Psph, Phosphoserine phosphatase in Rattus norvegicus

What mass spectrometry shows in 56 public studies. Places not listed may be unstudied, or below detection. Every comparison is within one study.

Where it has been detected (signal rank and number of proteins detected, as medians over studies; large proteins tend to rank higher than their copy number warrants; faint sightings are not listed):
• INS-1 cells  #670 of 5000 (1 study)
• INS-1 832/13 cells  #600 of 3200 (1 study)
• kidney tubules  #850 of 5900 (1 study)
• astrocytes  #690 of 3700 (1 study)
• PC12 cells  #820 of 3600 (3 studies, 730 to 1200)
• INS-1E cells  #1200 of 6300 (2 studies, 1200 to 1300)
• kidney  #860 of 2900 (5 studies, 700 to 1400)
• C6 cells  #670 of 1300 (1 study)
• cultured neuronal cells  #1500 of 6300 (1 study)
• oligodendrocyte precursor cells  #1200 of 3400 (1 study)
• cerebellar white matter  #1400 of 4900 (1 study)
• spinal cord  #1600 of 5500 (4 studies, 1200 to 3700)
• RCS cells  #1300 of 3400 (1 study)
• cardiac fibroblasts  #1200 of 2800 (1 study)
• cerebellum molecular layer  #1600 of 5100 (1 study)
• cardiomyocytes  #1400 of 4000 (3 studies, 1400 to 2400)
• primitive heart tube  #2000 of 7100 (1 study)
• glomerulus  #1900 of 6200 (1 study)
• trigeminal ganglion  #1700 of 4800 (1 study)
• cortical neurons  #1700 of 4700 (1 study)
• prostate  #1600 of 3900 (1 study)
• liver  #1700 of 3700 (7 studies, 1200 to 1900)
• neocortex  #1600 of 3300 (1 study)
• bone marrow mesenchymal stromal cells  #2400 of 7300 (1 study)
• hippocampus  #2300 of 5200 (6 studies, 2000 to 2800)
• neurointermediate lobe of pituitary  #2600 of 6800 (1 study)
• NR8383 cells  #2500 of 6000 (1 study)
• heart primordium  #2700 of 7200 (1 study)
• brain  #1700 of 2800 (3 studies, 1300 to 1800)
• lateral septum  #2200 of 3800 (1 study)
• thymus  #2400 of 3800 (1 study)
• frontal cortex  #3000 of 5800 (2 studies, 1300 to 4600)
• medial prefrontal cortex  #2600 of 4500 (1 study)
• cerebral cortex  #2500 of 3900 (1 study)
• testis  #3200 of 5600 (1 study)
• left atrium  #3400 of 5600 (1 study)
• right atrium  #3400 of 5700 (1 study)

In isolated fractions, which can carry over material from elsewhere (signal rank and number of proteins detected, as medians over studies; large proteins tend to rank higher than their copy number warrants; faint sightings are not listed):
• INS-1E cells, cytoplasm  #580 of 6800 (1 study)

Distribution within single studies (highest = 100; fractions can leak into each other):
• kidney 100, liver 33, brain 28, spleen 23, down to testis 20
• kidney 100, testis 13, lung 9, skeletal muscle 8
• fractions of INS-1E cells: cytoplasm 100, whole 35, nucleus 1, membranes 1

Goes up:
• angiotumoroid (tumor cells plus microvascular fragments) vs microvascular fragment spheroid [angiotumoroids of primary rat breast tumor cells co-cultured with adipose-derived microvascular fragments in low-attachment culture vs spheroids of rat adipose-derived microvascular fragments grown in low-attachment culture]: 1.8x (n=4)

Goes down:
• 7-day myotubes vs undifferentiated myoblasts [membrane-enriched fraction of rat L6 myoblast cell line differentiated into myotubes]: 1.5x (n=3)
• 3D spheroid culture vs 2D monolayer culture [primary cells from DMBA-induced mammary tumours of female Wistar rats, expanded in culture]: 2.3x (n=5)

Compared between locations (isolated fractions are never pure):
• cytoplasm vs total lysate [Rattus norvegicus INS-1E cells]: 2.2x higher (n=3)
• membrane fraction vs total lysate [Rattus norvegicus INS-1E cells]: 43x lower (n=3)
• nucleus vs total lysate [Rattus norvegicus INS-1E cells]: 32x lower (n=3)
• kidney vs lung [Rattus norvegicus]: 9.7x higher (n=8, technical repeats)
• kidney vs liver [Rattus norvegicus]: quantified only in kidney (n=3)
• tubules vs glomeruli, after ex vivo perifusion [Rattus norvegicus]: 3.4x higher (n=3)
• lung vs kidney [Rattus norvegicus]: 12x lower (n=4)
• leg muscle vs kidney [Rattus norvegicus]: 6x lower (n=4)
• testis vs kidney [Rattus norvegicus]: 7.6x lower (n=4)